# cyc-1 (Cytochrome c domain-containing protein), Caenorhabditis elegans

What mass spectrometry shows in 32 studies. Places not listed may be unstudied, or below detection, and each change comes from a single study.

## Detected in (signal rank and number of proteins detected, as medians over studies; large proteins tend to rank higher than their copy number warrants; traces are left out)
intestine; #220 of 2100 (1 study)
gonad; #310 of 2500 (1 study)
dauer larva; #370 of 3100 (1 study)
larva; #400 of 3300 (1 study)
whole body; #490 of 4700 (7 studies, 240 to 1300)
germline; #230 of 720 (1 study)
whole animal; #590 of 4300 (5 studies, 100 to 2600)
young adult; #510 of 3000 (4 studies, 390 to 670)
whole organism; #640 of 4100 (6 studies, 350 to 1200)
L4 larva; #450 of 1700 (1 study)
whole worm; #590 of 1400 (1 study)

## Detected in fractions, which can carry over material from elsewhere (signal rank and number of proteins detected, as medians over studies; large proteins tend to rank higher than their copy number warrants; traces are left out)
whole animal, polysomes; #140 of 2900 (1 study)
whole animal, insoluble fraction; #380 of 3900 (1 study)
whole-animal lysate, soluble fraction; #900 of 4000 (1 study)
whole-animal lysate, insoluble fraction; #740 of 2700 (1 study)

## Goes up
single whole adult Caenorhabditis elegans worms | adult day 5 vs adult day 1 | 1.8× (n=11)
insoluble fraction of lysate from non-synchronized hsp-17 deletion Caenorhabditis elegans heated at 37 °C | added Sip1 vs no added chaperone | 2.3× (n=4)

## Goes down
whole L1 larvae of Caenorhabditis elegans lin-52(n771) mutants | UV-B (60 mJ/cm2, 6 h) vs mock treatment | 1.7× (n=5)

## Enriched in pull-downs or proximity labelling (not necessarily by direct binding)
anti-GFP immunoprecipitates from Caenorhabditis elegans animals | ENDU-2::EGFP pull-down vs control pull-down | quantified only in ENDU-2 IP (n=2)

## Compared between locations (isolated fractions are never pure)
Caenorhabditis elegans | gonad vs intestine, single-worm tissue | 1.9× lower (n=6)
Caenorhabditis elegans | gonad vs intestine, tissue pooled from five worms | 3× lower (n=4)
Caenorhabditis elegans | gonad vs intestine | 2.5× lower (n=3)